## Homo sapiens Golgi-associated PDZ and coiled-coil motif-containing protein (GOPC) (entries 1 to 229 of 688)

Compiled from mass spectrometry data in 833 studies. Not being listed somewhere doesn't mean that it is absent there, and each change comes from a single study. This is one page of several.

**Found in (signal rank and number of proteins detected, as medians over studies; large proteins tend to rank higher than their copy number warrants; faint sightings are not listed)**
  HFFF2 cells: rank 640 of 6700 (1 study)
  luminal progenitor cells: rank 650 of 5800 (1 study)
  fibroblasts (Homo sapiens with Murine respirovirus): rank 780 of 7300 (1 study)
  myoblasts (Homo sapiens with Zika virus): rank 540 of 3300 (1 study)
  myoblasts: rank 550 of 3400 (1 study)
  mesangial cells: rank 850 of 6800 (1 study)
  CA1 region of hippocampus: rank 790 of 5300 (1 study)
  urothelial cells (Homo sapiens with BK polyomavirus): rank 970 of 7500 (1 study)
  LPS141 cells: rank 940 of 6600 (1 study)
  N/TERT-1 keratinocytes: rank 970 of 6900 (1 study)
  SaOS-2 cells: rank 1000 of 7000 (1 study)
  PEO1 cells: rank 950 of 6300 (1 study)
  urothelial cells: rank 1000 of 7500 (1 study)
  KM12L4a cells: rank 920 of 5600 (1 study)
  HFFF-TERT fibroblasts (Homo sapiens with Human betaherpesvirus 5): rank 1000 of 7000 (2 studies, 870 to 1200)
  MCF7 and T47D cells: rank 1100 of 7400 (1 study)
  colon cancer cells: rank 1000 of 6100 (1 study)
  HFFF-TERT fibroblasts (Homo sapiens with Vaccinia virus): rank 1100 of 6900 (2 studies, 880 to 1300)
  valve interstitial cells: rank 1200 of 7600 (1 study)
  K029A cells: rank 1100 of 6600 (1 study)
  HFFF-TERT fibroblasts: rank 1100 of 6900 (2 studies, 970 to 1300)
  cholangiocytes: rank 1200 of 7500 (1 study)
  mesenchymal stem cells: rank 950 of 4800 (4 studies, 600 to 1200)
  A-498 cells: rank 1200 of 7400 (1 study)
  mammary epithelial and breast cancer cell lines: rank 940 of 4300 (1 study)
  testis: rank 1100 of 5700 (1 study)
  LM2 cells: rank 1300 of 7400 (1 study)
  HMy2.C1R cells: rank 1300 of 7700 (1 study)
  synovial membrane: rank 1300 of 7000 (1 study)
  HFF-1 cells (Homo sapiens with Monkeypox virus): rank 870 of 3000 (1 study)
  cultured breast cell line: rank 1300 of 6900 (1 study)
  kidney tubular epithelial cells: rank 1500 of 9200 (1 study)
  pericytes: rank 1300 of 6500 (1 study)
  fibroblasts (Homo sapiens with Human betaherpesvirus 5): rank 1300 of 6900 (1 study)
  pericytes (Homo sapiens with Human immunodeficiency virus 1 with Severe acute respiratory syndrome coronavirus 2): rank 1300 of 6500 (1 study)
  BT-20 cells: rank 1500 of 8100 (1 study)
  placenta barrier model: rank 1400 of 7000 (1 study)
  NB1 cells: rank 1600 of 8300 (2 studies, 950 to 2200)
  HPNE cells: rank 1200 of 4900 (1 study)
  OECM-1 cells: rank 1400 of 6700 (1 study)
  endothelial colony forming cells: rank 1600 of 8300 (1 study)
  fibroblasts: rank 1400 of 6800 (5 studies, 760 to 2300)
  bone marrow stromal cells: rank 930 of 2800 (2 studies, 880 to 980)
  1BR3-hTERT cells: rank 1500 of 7400 (1 study)
  aortic smooth muscle cells: rank 1300 of 5300 (1 study)
  foreskin fibroblasts: rank 1300 of 4900 (2 studies, 800 to 1700)
  UT-7 cells: rank 1400 of 5900 (1 study)
  pericytes (Homo sapiens with Severe acute respiratory syndrome coronavirus 2): rank 1500 of 6500 (1 study)
  ARPE-19 cells: rank 1500 of 6600 (2 studies, 1400 to 1500)
  NCH82 cells: rank 940 of 2600 (1 study)
  T2 cells: rank 1300 of 4700 (1 study)
  SK-N-SH cells (Homo sapiens with Severe acute respiratory syndrome coronavirus 2): rank 1300 of 4600 (1 study)
  BJ-5ta cells: rank 1500 of 6400 (1 study)
  BJ fibroblasts: rank 920 of 2500 (1 study)
  GAMG cells: rank 1600 of 7000 (2 studies, 1300 to 1900)
  colorectal cancer organoids: rank 1500 of 6300 (2 studies, 1200 to 1700)
  MRC-5 cells (Homo sapiens with Simian adenovirus Y25 with Severe acute respiratory syndrome coronavirus 2): rank 1400 of 5900 (1 study)
  prefrontal cortex: rank 1800 of 8500 (1 study)
  MO3.13 cells: rank 970 of 2600 (2 studies, 920 to 1000)
  AC16 cells (Homo sapiens with Severe acute respiratory syndrome coronavirus 2): rank 1300 of 4400 (1 study)
  cervical squamous cell carcinoma cells: rank 1500 of 6300 (1 study)
  ES-2 cells: rank 1300 of 4800 (1 study)
  Flp-In T-REx 293 cells: rank 1800 of 8300 (1 study)
  N/TERT keratinocytes: rank 1300 of 4700 (1 study)
  Huh7 cells (Homo sapiens with SARS coronavirus): rank 1600 of 6500 (1 study)
  osteosarcoma cells: rank 1700 of 7100 (1 study)
  RD cells (Homo sapiens with Enterovirus A71): rank 1000 of 2600 (1 study)
  induced hepatocytes: rank 1500 of 5900 (1 study)
  HFF-1 cells (Homo sapiens with Human betaherpesvirus 5): rank 1400 of 5100 (1 study)
  BT-549 cells: rank 1700 of 7000 (3 studies, 1000 to 2200)
  bone marrow mesenchymal stem cells: rank 1500 of 5500 (2 studies, 1500 to 1600)
  HFFF2 cells (Homo sapiens with Human betaherpesvirus 5): rank 1700 of 6800 (1 study)
  SU.86.86 cells: rank 1800 of 7900 (1 study)
  lentoid bodies: rank 1900 of 8700 (1 study)
  SNU-423 cells: rank 1700 of 6600 (1 study)
  A549 cells (Homo sapiens with Severe acute respiratory syndrome coronavirus 2): rank 1400 of 4500 (3 studies, 760 to 2300)
  iPSC-derived retinal pigment epithelium: rank 1800 of 7600 (1 study)
  H4 cells: rank 1500 of 5100 (1 study)
  osteoblasts: rank 1800 of 7100 (1 study)
  A549 cells (Homo sapiens with Influenza A virus): rank 2000 of 8600 (3 studies, 1800 to 2800)
  LS180 cells: rank 2200 of 11000 (1 study)
  dermal fibroblasts: rank 1600 of 5300 (10 studies, middle half 1200 to 2200)
  trophectoderm-like cells: rank 2000 of 8600 (1 study)
  HFFF-TERT fibroblasts (Homo sapiens with human cytomegalovirus): rank 1600 of 5800 (1 study)
  bronchial epithelial cells (Homo sapiens with Severe acute respiratory syndrome-related coronavirus): rank 1600 of 5400 (1 study)
  organotypic epidermis: rank 1800 of 6700 (1 study)
  OMM2.5 cells: rank 1300 of 3400 (1 study)
  OKF6/TERT1 cells: rank 1400 of 4100 (1 study)
  MDA-MB-231-LM2 cells: rank 1600 of 5600 (1 study)
  fibroblasts (Homo sapiens with human cytomegalovirus): rank 1800 of 6600 (1 study)
  U937 cells: rank 1700 of 5800 (5 studies, 1200 to 2400)
  AGS cells: rank 1600 of 5300 (3 studies, 1500 to 2300)
  MFM223 and MDA-MB-231 cells: rank 1800 of 6900 (1 study)
  cancer cell lines: rank 1800 of 6900 (2 studies, 1500 to 2200)
  SNU-387 cells: rank 1800 of 6300 (2 studies, 1700 to 1900)
  MDA-MB-468 cells: rank 1700 of 5600 (5 studies, 1400 to 2000)
  TIG-3 cells: rank 1800 of 6700 (1 study)
  Huh7 cells (Homo sapiens with MERS coronavirus): rank 1900 of 6900 (1 study)
  bronchial epithelial cells (Homo sapiens with Severe acute respiratory syndrome coronavirus 2): rank 1700 of 5400 (1 study)
  KM12 cells: rank 1700 of 5500 (2 studies, 1200 to 2200)
  ovarian clear cell carcinoma cells: rank 1800 of 6100 (1 study)
  U-87 MG cells: rank 2000 of 7900 (2 studies, 1400 to 2600)
  SK-MEL-28 cells: rank 2400 of 11000 (1 study)
  KURAMOCHI cells: rank 1600 of 5100 (1 study)
  HaCaT cells: rank 1800 of 5800 (5 studies, 1500 to 2500)
  bone marrow mesenchymal stromal cells: rank 1600 of 4800 (2 studies, 1500 to 1700)
  A549-hACE2 cells (Homo sapiens with Severe acute respiratory syndrome coronavirus 2): rank 1900 of 6700 (1 study)
  VL-17A cells: rank 1800 of 6100 (1 study)
  blood platelets: rank 1500 of 4100 (1 study)
  LNCaP AI cells: rank 1900 of 6700 (1 study)
  skin fibroblasts: rank 1500 of 4300 (8 studies, middle half 1200 to 1800)
  bronchial epithelial cells: rank 1400 of 3600 (2 studies, 1200 to 1600)
  WM239A cells: rank 2000 of 7200 (1 study)
  KGN cells: rank 1500 of 4100 (3 studies, 1300 to 2200)
  A549-hACE2 cells: rank 1900 of 6700 (1 study)
  astrocytes (Homo sapiens with Human immunodeficiency virus 1 with Severe acute respiratory syndrome coronavirus 2): rank 1800 of 5600 (1 study)
  trophoblast stem cells: rank 1700 of 5200 (2 studies, 1400 to 2000)
  OV231 cells: rank 2000 of 7200 (1 study)
  OCI-Ly1 cells: rank 2100 of 7900 (1 study)
  KM12C cells: rank 2000 of 6800 (1 study)
  white matter: rank 2000 of 6900 (1 study)
  pancreatic tumor: rank 2200 of 8200 (2 studies, 1900 to 2400)
  keratinocytes: rank 1500 of 4000 (3 studies, 1200 to 2300)
  colon goblet cells: rank 2000 of 6800 (1 study)
  iPSC-derived astrocytes: rank 2000 of 6900 (3 studies, 2000 to 4600)
  GSC456 glioblastoma stem cells: rank 2000 of 7000 (1 study)
  melanoma: rank 2100 of 7400 (2 studies, 1200 to 3000)
  cartilage chondrocytes: rank 1400 of 3100 (1 study)
  pleura: rank 1800 of 5500 (1 study)
  KM12SM cells: rank 2000 of 6700 (1 study)
  OV81.2 cells: rank 2100 of 7200 (1 study)
  NCM460 cells: rank 910 of 1300 (1 study)
  NB4 cells: rank 1900 of 6000 (1 study)
  astrocytes (Homo sapiens with Severe acute respiratory syndrome coronavirus 2): rank 1900 of 5600 (1 study)
  myotubes: rank 1500 of 3700 (2 studies, 1200 to 1900)
  UM-UC-3 cells: rank 1800 of 5200 (1 study)
  dental pulp stem cells: rank 1700 of 4400 (1 study)
  EBC-1 cells: rank 2100 of 7100 (1 study)
  U251 cells: rank 1900 of 5400 (3 studies, 1400 to 2900)
  AML cells: rank 2000 of 6000 (3 studies, 1000 to 3800)
  MD55A3 cells: rank 2200 of 7700 (1 study)
  meibomian gland carcinoma cells: rank 1600 of 3800 (1 study)
  H1299 cells: rank 2200 of 7300 (3 studies, 2000 to 2800)
  coronary artery smooth muscle cells: rank 1600 of 3600 (2 studies, 1500 to 1700)
  T-ALL cells: rank 2300 of 7500 (1 study)
  IMR-32 cells: rank 1500 of 3200 (1 study)
  SNU-C5 cells (Homo sapiens with Escherichia coli): rank 2500 of 9100 (1 study)
  HFF-1 cells: rank 1800 of 4700 (4 studies, 860 to 2400)
  HAP1 cells: rank 2200 of 7100 (11 studies, middle half 1900 to 3100)
  A431 cells: rank 2400 of 8000 (2 studies, 1500 to 3300)
  SEM cells: rank 2400 of 8100 (1 study)
  renal proximal tubular epithelial cells: rank 2300 of 7500 (1 study)
  astrocytes: rank 1900 of 4800 (2 studies, 1200 to 2500)
  gingival fibroblasts (Homo sapiens with Human alphaherpesvirus 1): rank 1900 of 5200 (1 study)
  U1 cells (Homo sapiens with Human immunodeficiency virus 1): rank 2200 of 6400 (1 study)
  DKFZ-BT66 cells: rank 2000 of 5700 (1 study)
  PANC-1 and stellate cell co-culture: rank 1300 of 2200 (1 study)
  KMS-34 cells: rank 1800 of 4700 (1 study)
  SW1990 cells: rank 2300 of 7000 (1 study)
  ML-2 cells: rank 2100 of 5800 (1 study)
  EA.hy926 cells: rank 2400 of 7900 (2 studies, 2300 to 2500)
  D283 Med cells: rank 2700 of 9600 (1 study)
  skeletal muscle: rank 1900 of 5100 (1 study)
  hepatic stellate cells: rank 2200 of 6400 (1 study)
  differentiated neural progenitor cells: rank 2100 of 5900 (1 study)
  IGROV1 cells: rank 2000 of 5200 (1 study)
  cancer-associated fibroblasts: rank 2300 of 6700 (2 studies, 1800 to 2700)
  renal proximal tubular epithelial cells (Homo sapiens with BK polyomavirus): rank 2400 of 7500 (1 study)
  DKFZ-BT40 cells: rank 2100 of 5600 (1 study)
  MRC-5 cells: rank 1900 of 4700 (2 studies, 1600 to 2200)
  Tig120 fibroblasts: rank 1600 of 3500 (1 study)
  A549 cells: rank 2200 of 6400 (25 studies, middle half 1900 to 2500)
  RPE1 cells: rank 2000 of 5100 (2 studies, 1100 to 2900)
  RS4;11 cells: rank 2100 of 5800 (1 study)
  LX-2 cells: rank 2400 of 7300 (2 studies, 2100 to 2700)
  KYSE-270 cells: rank 2500 of 8300 (1 study)
  SNU-C5 cells: rank 2500 of 8000 (1 study)
  pancreatic stellate cells: rank 1400 of 2600 (2 studies, 630 to 2200)
  Ewing sarcoma cells: rank 2400 of 7300 (1 study)
  glioblastoma primary cells: rank 1600 of 3200 (1 study)
  induced neurons: rank 2500 of 7600 (3 studies, 1700 to 2500)
  HepG2 cells: rank 2300 of 6400 (18 studies, middle half 1700 to 2600)
  SK-N-BE(2) cells (Homo sapiens with Human alphaherpesvirus 3): rank 2100 of 5600 (1 study)
  Huh7 cells (Homo sapiens with Severe acute respiratory syndrome coronavirus 2): rank 2500 of 7600 (1 study)
  coronary artery endothelial cells: rank 1800 of 3900 (2 studies, 1400 to 2100)
  JHOC-5 cells: rank 2300 of 6900 (2 studies, 2100 to 2600)
  MCF10A cells: rank 2400 of 7200 (5 studies, 1900 to 2800)
  KG-1 cells: rank 2200 of 6000 (1 study)
  SK-OV-3 cells: rank 2000 of 4800 (3 studies, 1200 to 2000)
  K562 cells: rank 2400 of 6900 (19 studies, middle half 2200 to 3400)
  adipose-derived stem cells: rank 1600 of 3100 (1 study)
  MEG-01 cells: rank 2400 of 7300 (2 studies, 1700 to 3100)
  bone marrow mesenchymal progenitor cells: rank 1700 of 3500 (1 study)
  PSN1 cells: rank 2700 of 8900 (1 study)
  KG-1a cells: rank 2200 of 6000 (1 study)
  hTERT-BJ-5ta fibroblasts: rank 1400 of 2300 (1 study)
  2-cell embryo: rank 2200 of 6100 (1 study)
  MIA PaCa-2 cells: rank 2300 of 6500 (6 studies, 1700 to 3700)
  HEK293 cells: rank 2400 of 7000 (33 studies, middle half 2100 to 2900)
  pancreatic duct-like organoids: rank 2100 of 5200 (2 studies, 1800 to 2300)
  KBM-7 cells: rank 2500 of 7500 (1 study)
  HL-60 cells: rank 2200 of 5700 (3 studies, 2000 to 2900)
  THP-1 cells: rank 2200 of 5900 (12 studies, middle half 2000 to 2600)
  HEK293A cells: rank 1900 of 4400 (1 study)
  SK-BR-3 cells: rank 2200 of 5700 (2 studies, 2000 to 2300)
  293T cells: rank 2500 of 7600 (1 study)
  H1792 cells: rank 1600 of 2900 (1 study)
  platelets: rank 1700 of 3600 (2 studies, 1300 to 2200)
  293T cells (Homo sapiens with Severe acute respiratory syndrome coronavirus 2): rank 2500 of 7600 (1 study)
  cardiac fibroblasts: rank 1600 of 3200 (2 studies, 1500 to 1800)
  OVCAR-3 cells: rank 2700 of 8700 (2 studies, 2100 to 3300)
  tumor pericytes: rank 2200 of 5600 (1 study)
  naive pluripotent stem cells: rank 1900 of 4300 (1 study)
  iPSC-derived cortical neurons: rank 2000 of 4600 (1 study)
  SCC-25 cells: rank 1700 of 3300 (1 study)
  Panc-1 cells: rank 2300 of 6200 (6 studies, 1000 to 3500)
  JSQ-3 cells: rank 1700 of 3300 (1 study)
  AC16 cells: rank 2400 of 6500 (2 studies, 2300 to 2400)
  midbrain organoids: rank 2300 of 6300 (1 study)
  Ramos cells: rank 2400 of 6600 (3 studies, 720 to 2500)
  T-REx-293 cells: rank 2500 of 7100 (2 studies, 2000 to 2900)
  HEL cells: rank 2200 of 5500 (1 study)
  proximal tubular epithelial cells: rank 2400 of 6400 (1 study)
  Patu-T cells: rank 1600 of 2800 (1 study)
  esophagus: rank 2300 of 5800 (3 studies, 2000 to 4200)
  SW620 cells: rank 2400 of 6700 (4 studies, 2200 to 2700)
  iPSC-derived macrophages: rank 2500 of 7200 (2 studies, 970 to 4100)
  NCI-H838 cells: rank 1700 of 3100 (1 study)
  HK-2 cells (Homo sapiens with Severe acute respiratory syndrome coronavirus 2): rank 2000 of 4300 (1 study)